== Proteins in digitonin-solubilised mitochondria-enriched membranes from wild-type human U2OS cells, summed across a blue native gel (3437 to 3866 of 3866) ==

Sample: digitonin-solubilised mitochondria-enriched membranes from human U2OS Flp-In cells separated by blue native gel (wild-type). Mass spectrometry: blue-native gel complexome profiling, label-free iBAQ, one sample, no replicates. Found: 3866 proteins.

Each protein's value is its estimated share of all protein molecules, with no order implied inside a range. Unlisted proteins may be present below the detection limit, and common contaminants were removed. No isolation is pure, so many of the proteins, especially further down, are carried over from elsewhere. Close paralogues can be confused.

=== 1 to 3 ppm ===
symbol	protein
ABHD16A	Phosphatidylserine lipase ABHD16A
ALMS1	Centrosome-associated protein ALMS1
B3GAT3	Galactosylgalactosylxylosylprotein 3-beta-glucuronosyltransferase 3
CDC23	Cell division cycle protein 23 homolog
CDKAL1	Threonylcarbamoyladenosine tRNA methylthiotransferase
CLCN5	H(+)/Cl(-) exchange transporter 5
CROT	Peroxisomal carnitine O-octanoyltransferase
CTNNAL1	Alpha-catulin
DDX49	Probable ATP-dependent RNA helicase DDX49
DHRS13	Dehydrogenase/reductase SDR family member 13
DOCK7	Dedicator of cytokinesis protein 7
FBXW11	F-box/WD repeat-containing protein 11
FRMD8	FERM domain-containing protein 8
GPAM	Glycerol-3-phosphate acyltransferase 1, mitochondrial
GSDMA	Gasdermin-A
HEXIM1	Protein HEXIM1
ICOSLG	ICOS ligand
KIF4A	Chromosome-associated kinesin KIF4A
KPNA1	Importin subunit alpha-5
NCAPH	Condensin complex subunit 2
NXF1	Nuclear RNA export factor 1
PLCG1	1-phosphatidylinositol 4,5-bisphosphate phosphodiesterase gamma-1
POLG2	DNA polymerase subunit gamma-2
PPP6R3	Serine/threonine-protein phosphatase 6 regulatory subunit 3
PRPF3	U4/U6 small nuclear ribonucleoprotein Prp3
SART3	Spliceosome associated factor 3, U4/U6 recycling protein
SIN3A	Paired amphipathic helix protein Sin3a
STAM2	Signal transducing adapter molecule 2
STK11IP	Serine/threonine-protein kinase 11-interacting protein
SYMPK	Symplekin
USP32	Ubiquitin carboxyl-terminal hydrolase 32

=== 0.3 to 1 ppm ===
symbol	name
ABCD1	ATP-binding cassette sub-family D member 1
ABCF3	ATP-binding cassette sub-family F member 3
ACP6	Lysophosphatidic acid phosphatase type 6
ACSS3	Acyl-CoA synthetase short-chain family member 3, mitochondrial
ADAR	Double-stranded RNA-specific adenosine deaminase
ADCY3	Adenylate cyclase type 3
ADGRL2	Adhesion G protein-coupled receptor L2
ADNP	Activity-dependent neuroprotector homeobox protein
AHCTF1	Protein ELYS
AKTIP	AKT-interacting protein
ALAD	Delta-aminolevulinic acid dehydratase
ALDH1A1	Aldehyde dehydrogenase 1A1
ALG10B/ALG10	Dol-P-Glc:Glc(2)Man(9)GlcNAc(2)-PP-Dol alpha-1,2-glucosyltransferase
ANAPC4	Anaphase-promoting complex subunit 4
ANAPC5	Anaphase-promoting complex subunit 5
ANAPC7	Anaphase-promoting complex subunit 7
ANKRD17	Ankyrin repeat domain-containing protein 17
ANTXR1	Anthrax toxin receptor 1
AP2A2	AP-2 complex subunit alpha-2
AQR	RNA helicase aquarius
ARHGEF1	Rho guanine nucleotide exchange factor 1
ARHGEF40	Rho guanine nucleotide exchange factor 40
ARL2BP	ADP-ribosylation factor-like protein 2-binding protein
ARVCF	Splicing regulator ARVCF
ASCC3	Activating signal cointegrator 1 complex subunit 3
ASH1L	Histone-lysine N-methyltransferase ASH1L
ASL	Argininosuccinate lyase
ATP7A	Copper-transporting ATPase 1
BAZ1A	Bromodomain adjacent to zinc finger domain protein 1A
BCAP29	B-cell receptor-associated protein 29
BOK	Bcl-2-related ovarian killer protein
BRD2	Bromodomain-containing protein 2
BSDC1	BSD domain-containing protein 1
C15orf61	Uncharacterized protein C15orf61
C17orf75	Protein Njmu-R1
C5orf22	UPF0489 protein C5orf22
CACNA2D1	Voltage-dependent calcium channel subunit alpha-2/delta-1
CALCOCO1	Calcium-binding and coiled-coil domain-containing protein 1
CASP4/CASP5	Caspase-4
CDK2	Cyclin-dependent kinase 2
CDK9	Cyclin-dependent kinase 9
CERS5	Ceramide synthase 5
CES3	Carboxylesterase 3
CFAP20	Cilia- and flagella-associated protein 20
CHM	Rab proteins geranylgeranyltransferase component A 1
CHMP7	Charged multivesicular body protein 7
CHTF18	Chromosome transmission fidelity protein 18 homolog
CLASP2	CLIP-associating protein 2
CLCN6	H(+)/Cl(-) exchange transporter 6
CLIP2	CAP-Gly domain-containing linker protein 2
CMBL	Carboxymethylenebutenolidase homolog
CMTR2	Cap-specific mRNA (nucleoside-2'-O-)-methyltransferase 2
COA4	Cytochrome c oxidase assembly factor 4 homolog, mitochondrial
CPSF1	Cleavage and polyadenylation specificity factor subunit 1
CPSF3	Cleavage and polyadenylation specificity factor subunit 3
CTDP1	RNA polymerase II subunit A C-terminal domain phosphatase
CUL1	Cullin-1
DDX20	Probable ATP-dependent RNA helicase DDX20
DDX56	Probable ATP-dependent RNA helicase DDX56
DENND10/DENND10P1	DENN domain-containing protein 10
DERPC	Decreased expression in renal and prostate cancer protein
DHX29	ATP-dependent RNA helicase DHX29
DHX36	ATP-dependent DNA/RNA helicase DHX36
DKC1	H/ACA ribonucleoprotein complex subunit DKC1
DLG5	Disks large homolog 5
DNAJC15	DnaJ homolog subfamily C member 15
DNAJC16	DnaJ homolog subfamily C member 16
DOCK1	Dedicator of cytokinesis protein 1
DPP8	Dipeptidyl peptidase 8
DTNA/DTNB	Dystrobrevin alpha
EDC4	Enhancer of mRNA-decapping protein 4
EFL1	Elongation factor-like GTPase 1
EGFR	Epidermal growth factor receptor
EIF2B4	Translation initiation factor eIF2B subunit delta
EIF4E2	Eukaryotic translation initiation factor 4E type 2
ELP2	Elongator complex protein 2
EMG1	Ribosomal RNA small subunit methyltransferase NEP1
EPB41L5	Band 4.1-like protein 5
EPHX2	Bifunctional epoxide hydrolase 2
EXOC4	Exocyst complex component 4
EXTL3	Exostosin-like 3
FAM91A1	Protein FAM91A1
FANCD2	Fanconi anemia group D2 protein
FANCI	Fanconi anemia group I protein
FAT1	Protocadherin Fat 1
FBN2	Fibrillin-2
FBXO17	F-box only protein 17
FBXO7	F-box only protein 7
FIP1L1	Pre-mRNA 3'-end-processing factor FIP1
FLII	Protein flightless-1 homolog
FOXK1	Forkhead box protein K1
FZD6	Frizzled-6
GALK1	Galactokinase
GCAT	2-amino-3-ketobutyrate coenzyme A ligase, mitochondrial
GEMIN4	Gem-associated protein 4
GNL3	Guanine nucleotide-binding protein-like 3
GPD1L	Glycerol-3-phosphate dehydrogenase 1-like protein
GRN	Progranulin
GTF2E2	Transcription initiation factor IIE subunit beta
GYG1	Glycogenin-1
HAL	Histidine ammonia-lyase
HDAC6	Protein deacetylase HDAC6
HDGFL2	Hepatoma-derived growth factor-related protein 2
HEG1	Protein HEG homolog 1
HERC1	Probable E3 ubiquitin-protein ligase HERC1
HERC2	E3 ubiquitin-protein ligase HERC2
HIP1	Huntingtin-interacting protein 1
HSPB8	Heat shock protein beta-8
HSPG2	Basement membrane-specific heparan sulfate proteoglycan core protein
HTT	Huntingtin
IFIT5	Interferon-induced protein with tetratricopeptide repeats 5
IGF1R	Insulin-like growth factor 1 receptor
IKBKB	Inhibitor of nuclear factor kappa-B kinase subunit beta
INF2	Inverted formin-2
INTS1	Integrator complex subunit 1
INTS2	Integrator complex subunit 2
INTS3	Integrator complex subunit 3
IRF2BP2	Interferon regulatory factor 2-binding protein 2
IRF3	Interferon regulatory factor 3
ITGB3	Integrin beta-3
ITSN2	Intersectin-2
KCTD9	BTB/POZ domain-containing protein KCTD9
KDM3B	Lysine-specific demethylase 3B
KHNYN	Protein KHNYN
KIDINS220	Kinase D-interacting substrate of 220 kDa
KIF23	Kinesin-like protein KIF23
KIF3A	Kinesin-like protein KIF3A
KIF3B	Kinesin-like protein KIF3B
KIF5C	Kinesin heavy chain isoform 5C
KNOP1	Lysine-rich nucleolar protein 1
LAMA1	Laminin subunit alpha-1
LIG3	DNA ligase 3
LONP2	Lon protease homolog 2, peroxisomal
LRRC14	Leucine-rich repeat-containing protein 14
LRRC45	Leucine-rich repeat-containing protein 45
LRRC8D	Volume-regulated anion channel subunit LRRC8D
LTN1	E3 ubiquitin-protein ligase listerin
LUZP1	Leucine zipper protein 1
MAP2K7	Dual specificity mitogen-activated protein kinase kinase 7
MB21D2	Nucleotidyltransferase MB21D2
MCMBP	Mini-chromosome maintenance complex-binding protein
MDC1	Mediator of DNA damage checkpoint protein 1
MDN1	Midasin
METTL8	tRNA N(3)-cytidine methyltransferase METTL8, mitochondrial
MLYCD	Malonyl-CoA decarboxylase, mitochondrial
MNAT1	CDK-activating kinase assembly factor MAT1
MOCS1	Molybdenum cofactor biosynthesis protein 1
MRI1	Methylthioribose-1-phosphate isomerase
MTA3	Metastasis-associated protein MTA3
MTRF1L	Peptide chain release factor 1-like, mitochondrial
MUC5B	Mucin-5B
MYL3	Myosin light chain 3
MYL6B	Myosin light chain 6B
MYLK	Myosin light chain kinase, smooth muscle
MYO18A	Unconventional myosin-XVIIIa
MYORG	Myogenesis-regulating glycosidase
NAB2/NAB1	NGFI-A-binding protein 2
NAGLU	Alpha-N-acetylglucosaminidase
NBEAL1	Neurobeachin-like protein 1
NCKIPSD	NCK-interacting protein with SH3 domain
NCOR2	Nuclear receptor corepressor 2
NEDD4	E3 ubiquitin-protein ligase NEDD4
NEMF	Ribosome quality control complex subunit NEMF
NGFR	Tumor necrosis factor receptor superfamily member 16
NGLY1	Peptide-N(4)-(N-acetyl-beta-glucosaminyl)asparagine amidase
NIPBL	Nipped-B-like protein
NMD3	60S ribosomal export protein NMD3
NOC2L	Nucleolar complex protein 2 homolog
NOMO1	BOS complex subunit NOMO1
NSUN5	28S rRNA (cytosine-C(5))-methyltransferase
NUP188	Nucleoporin NUP188
OBSL1	Obscurin-like protein 1
OGFOD3	2-oxoglutarate and iron-dependent oxygenase domain-containing protein 3
OPTN	Optineurin
ORC3	Origin recognition complex subunit 3
OSBPL11	Oxysterol-binding protein-related protein 11
PAPSS1	Bifunctional 3'-phosphoadenosine 5'-phosphosulfate synthase 1
PAPSS2	Bifunctional 3'-phosphoadenosine 5'-phosphosulfate synthase 2
PARVB	Beta-parvin
PES1	Pescadillo homolog
PHAX	Phosphorylated adapter RNA export protein
PHLDB2	Pleckstrin homology-like domain family B member 2
PLA2G4A	Cytosolic phospholipase A2
PLD2	Phospholipase D2
PLPP3	Phospholipid phosphatase 3
PLXND1	Plexin-D1
PMS2	Mismatch repair endonuclease PMS2
POF1B	Protein POF1B
POGZ	Pogo transposable element with ZNF domain
POLR1B	DNA-directed RNA polymerase I subunit RPA2
POLR2A	DNA-directed RNA polymerase II subunit RPB1
POLR2B	DNA-directed RNA polymerase II subunit RPB2
POLR2C	DNA-directed RNA polymerase II subunit RPB3
POLR3A	DNA-directed RNA polymerase III subunit RPC1
POLR3B	DNA-directed RNA polymerase III subunit RPC2
PPFIA1/PPFIA4/PPFIA2	Liprin-alpha-1
PPIL4	Peptidyl-prolyl cis-trans isomerase-like 4
PPP1R8	Nuclear inhibitor of protein phosphatase 1
PPP4R2	Serine/threonine-protein phosphatase 4 regulatory subunit 2
PQBP1	Polyglutamine-binding protein 1
PRKCI	Protein kinase C iota type
PRPF6	Pre-mRNA-processing factor 6
PTK2	Focal adhesion kinase 1
PTPRJ	Receptor-type tyrosine-protein phosphatase eta
PWP2	Periodic tryptophan protein 2 homolog
PXDN	Peroxidasin homolog
RAB11FIP5	Rab11 family-interacting protein 5
RAB4B/RAB4A	Ras-related protein Rab-4B
RABGAP1	Rab GTPase-activating protein 1
RABGGTA	Geranylgeranyl transferase type-2 subunit alpha
RAD51C	DNA repair protein RAD51 homolog 3
RB1CC1	RB1-inducible coiled-coil protein 1
RBBP5	Retinoblastoma-binding protein 5
RBM28	RNA-binding protein 28
RFC5	Replication factor C subunit 5
RIOX1	Ribosomal oxygenase 1
RIPK1	Receptor-interacting serine/threonine-protein kinase 1
RIPOR1	Rho family-interacting cell polarization regulator 1
RNF20	E3 ubiquitin-protein ligase BRE1A
ROBO1	Roundabout homolog 1
RPAP3	RNA polymerase II-associated protein 3
SAMD1	Sterile alpha motif domain-containing protein 1
SAMD4A/SAMD4B	Protein Smaug homolog 1
SAMD8	Sphingomyelin synthase-related protein 1
SAMHD1	Deoxynucleoside triphosphate triphosphohydrolase SAMHD1
SCRN3	Secernin-3
SCYL2	SCY1-like protein 2
SDK2	Protein sidekick-2
SLC39A6	Zinc transporter ZIP6
SLC46A1	Proton-coupled folate transporter
SMG1	Serine/threonine-protein kinase SMG1
SPAG9	C-Jun-amino-terminal kinase-interacting protein 4
SRGAP2/SRGAP2B/SRGAP2C	SLIT-ROBO Rho GTPase-activating protein 2
STAG1	Cohesin subunit SA-1
STAG2	Cohesin subunit SA-2
SUGP2	SURP and G-patch domain-containing protein 2
SUN2	SUN domain-containing protein 2
TAPT1	Transmembrane anterior posterior transformation protein 1 homolog
TBC1D23	TBC1 domain family member 23
TBL3	Transducin beta-like protein 3
TCF25	Ribosome quality control complex subunit TCF25
TERF2IP	Telomeric repeat-binding factor 2-interacting protein 1
THADA	tRNA (32-2'-O)-methyltransferase regulator THADA
THOC2	THO complex subunit 2
TJP2	Tight junction protein 2
TMEM259	Membralin
TNS3	Tensin-3
TOGARAM1	TOG array regulator of axonemal microtubules protein 1
TPX2	Targeting protein for Xklp2
TRAPPC11	Trafficking protein particle complex subunit 11
TRIM25	E3 ubiquitin/ISG15 ligase TRIM25
TRIM47	E3 ubiquitin-protein ligase TRIM47
TRIP12	E3 ubiquitin-protein ligase TRIP12
U2SURP	U2 snRNP-associated SURP motif-containing protein
UACA	Uveal autoantigen with coiled-coil domains and ankyrin repeats
UBE2Z	Ubiquitin-conjugating enzyme E2 Z
USP11	Ubiquitin carboxyl-terminal hydrolase 11
USP13	Ubiquitin carboxyl-terminal hydrolase 13
USP24	Ubiquitin carboxyl-terminal hydrolase 24
USP30	Ubiquitin carboxyl-terminal hydrolase 30
UTP20	Small subunit processome component 20 homolog
VEZT	Vezatin
VIRMA	Protein virilizer homolog
VPS51	Vacuolar protein sorting-associated protein 51 homolog
VPS53	Vacuolar protein sorting-associated protein 53 homolog
VTI1A/JAKMIP2	Vesicle transport through interaction with t-SNAREs homolog 1A
WAPL	Wings apart-like protein homolog
WASH3P/WASH2P/WASHC1/…	Putative WAS protein family homolog 3
WASHC4	WASH complex subunit 4
WDR3	WD repeat-containing protein 3
WDR48	WD repeat-containing protein 48
WDR5	WD repeat-containing protein 5
WIZ	Protein Wiz
XPO4	Exportin-4
XPO6	Exportin-6
ZC2HC1A	Zinc finger C2HC domain-containing protein 1A
ZC3H11A	Zinc finger CCCH domain-containing protein 11A
ZC3H14	Zinc finger CCCH domain-containing protein 14
ZKSCAN1	Zinc finger protein with KRAB and SCAN domains 1
ZNFX1	NFX1-type zinc finger-containing protein 1

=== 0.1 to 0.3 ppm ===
gene name	description
ADCY7	Adenylate cyclase type 7
ADCY9	Adenylate cyclase type 9
AGO2	Protein argonaute-2
ALDH16A1	Aldehyde dehydrogenase family 16 member A1
ANAPC1	Anaphase-promoting complex subunit 1
AP3D1	AP-3 complex subunit delta-1
ATP8A2	Phospholipid-transporting ATPase IB
BIRC6	Dual E2 ubiquitin-conjugating enzyme/E3 ubiquitin-protein ligase BIRC6
CDAN1	Codanin-1
CMYA5	Cardiomyopathy-associated protein 5
DCAF1	DDB1- and CUL4-associated factor 1
DHX38	Pre-mRNA-splicing factor ATP-dependent RNA helicase PRP16
ECM1	Extracellular matrix protein 1
EIF2AK4	eIF-2-alpha kinase GCN2
EPPK1	Epiplakin
EXOC2	Exocyst complex component 2
FKBP7	Peptidyl-prolyl cis-trans isomerase FKBP7
FNBP4	Formin-binding protein 4
GAK	Cyclin-G-associated kinase
GAPVD1	GTPase-activating protein and VPS9 domain-containing protein 1
GNPTAB	N-acetylglucosamine-1-phosphotransferase subunits alpha/beta
GTF2H1	General transcription factor IIH subunit 1
HEATR5A	HEAT repeat-containing protein 5A
HMGA2	High mobility group protein HMGI-C
HTATSF1	17S U2 SnRNP complex component HTATSF1
ITPR1	Inositol 1,4,5-trisphosphate-gated calcium channel ITPR1
KIF13B	Kinesin-like protein KIF13B
LCP1	Plastin-2
LMO7	LIM domain only protein 7
LRP6	Low-density lipoprotein receptor-related protein 6
MAP1A	Microtubule-associated protein 1A
MAP7D1	MAP7 domain-containing protein 1
MED23	Mediator of RNA polymerase II transcription subunit 23
MEGF8	Multiple epidermal growth factor-like domains protein 8
METTL3	N(6)-adenosine-methyltransferase catalytic subunit METTL3
MISP	Mitotic interactor and substrate of PLK1
MMP15	Matrix metalloproteinase-15
MON2	Protein MON2 homolog
MTOR	Serine/threonine-protein kinase mTOR
MYL2/MYL10	Myosin regulatory light chain 2, ventricular/cardiac muscle isoform
NBEAL2	Neurobeachin-like protein 2
NCBP1	Nuclear cap-binding protein subunit 1
NF1	Neurofibromin
NOC3L	Nucleolar complex protein 3 homolog
NPR2	Atrial natriuretic peptide receptor 2
NUSAP1	Nucleolar and spindle-associated protein 1
PARP16	Protein mono-ADP-ribosyltransferase PARP16
PCNX3	Pecanex-like protein 3
PDCD11	Protein RRP5 homolog
PELP1	Proline-, glutamic acid- and leucine-rich protein 1
PHLDB1	Pleckstrin homology-like domain family B member 1
PI4KA	Phosphatidylinositol 4-kinase alpha
PKD2	Polycystin-2
POLR1A	DNA-directed RNA polymerase I subunit RPA1
PRKD2	Serine/threonine-protein kinase D2
PRRC2C	Protein PRRC2C
PUM3	Pumilio homolog 3
RASA4/RASA4B	Ras GTPase-activating protein 4
RETREG3	Reticulophagy regulator 3
RIGI	Antiviral innate immune response receptor RIG-I
RPAP1	RNA polymerase II-associated protein 1
RRP1B	Ribosomal RNA processing protein 1 homolog B
SCN5A	Sodium channel protein type 5 subunit alpha
SHCBP1	SHC SH2 domain-binding protein 1
SLC4A8/SLC4A10	Electroneutral sodium bicarbonate exchanger 1
SLC8A2	Sodium/calcium exchanger 2
SPAG1	Sperm-associated antigen 1
STRN4	Striatin-4
TARS3	Threonine--tRNA ligase 2, cytoplasmic
TBC1D2B	TBC1 domain family member 2B
THAP12	52 kDa repressor of the inhibitor of the protein kinase
TRAPPC8	Trafficking protein particle complex subunit 8
TRRAP	Transformation/transcription domain-associated protein
UGGT2	UDP-glucose:glycoprotein glucosyltransferase 2
URB1	Nucleolar pre-ribosomal-associated protein 1
WASHC2C/WASHC2A	WASH complex subunit 2C
WDR36	WD repeat-containing protein 36
XPR1	Solute carrier family 53 member 1
ZNF622	Cytoplasmic 60S subunit biogenesis factor ZNF622

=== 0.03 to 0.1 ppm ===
gene	description
ACAD11	Acyl-CoA dehydrogenase family member 11
AKAP9	A-kinase anchor protein 9
ARFGEF2	Brefeldin A-inhibited guanine nucleotide-exchange protein 2
BLTP1	Bridge-like lipid transfer protein family member 1
CDK16/CDK17	Cyclin-dependent kinase 16
DNAH2	Dynein axonemal heavy chain 2
DNMBP	Dynamin-binding protein
DOCK5	Dedicator of cytokinesis protein 5
FGGY	FGGY carbohydrate kinase domain-containing protein
HEATR1	HEAT repeat-containing protein 1
HLTF	Helicase-like transcription factor
INSR	Insulin receptor
JAK1	Tyrosine-protein kinase JAK1
LAS1L	Ribosomal biogenesis protein LAS1L
MYH3/MYH8/MYH2/…	Myosin-3
MYH6/MYH7	Myosin-6
PARP14	Protein mono-ADP-ribosyltransferase PARP14
PGM5	Phosphoglucomutase-like protein 5
PKP3	Plakophilin-3
PTPRM	Receptor-type tyrosine-protein phosphatase mu
RALGAPA2	Ral GTPase-activating protein subunit alpha-2
RASSF7	Ras association domain-containing protein 7
SLC27A2	Long-chain fatty acid transport protein 2
SPG11	Spatacsin
SPTBN2	Spectrin beta chain, non-erythrocytic 2
SREBF1	Sterol regulatory element-binding protein 1
STRIP1/STRIP2	Striatin-interacting protein 1
SYNPO	Synaptopodin
TINAGL1	Tubulointerstitial nephritis antigen-like
TRAPPC9	Trafficking protein particle complex subunit 9
TRIM56	E3 ubiquitin-protein ligase TRIM56
TTN	Titin
YLPM1	YLP motif-containing protein 1

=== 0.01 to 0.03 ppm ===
symbol	description
CREBBP	CREB-binding protein
PEAK1	Inactive tyrosine-protein kinase PEAK1
RNF40	E3 ubiquitin-protein ligase BRE1B
SMARCA4/SMARCA2	SWI/SNF-related matrix-associated actin-dependent regulator of chromatin subfamily A member 4
TRIO	Triple functional domain protein

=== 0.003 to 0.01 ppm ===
symbol	description
DYSF	Dysferlin
ZFYVE26	Zinc finger FYVE domain-containing protein 26